# APZ42_026439, Muscle M-line assembly protein unc-89, Daphnia magna

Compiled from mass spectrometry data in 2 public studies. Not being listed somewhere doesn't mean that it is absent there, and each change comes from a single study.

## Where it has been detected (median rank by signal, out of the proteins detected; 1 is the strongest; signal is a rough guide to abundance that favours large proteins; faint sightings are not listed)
* whole organism; no. 190 of 2300 (1 study)
* whole body; no. 660 of 4400 (1 study)
* gut; no. 1500 of 5000 (1 study)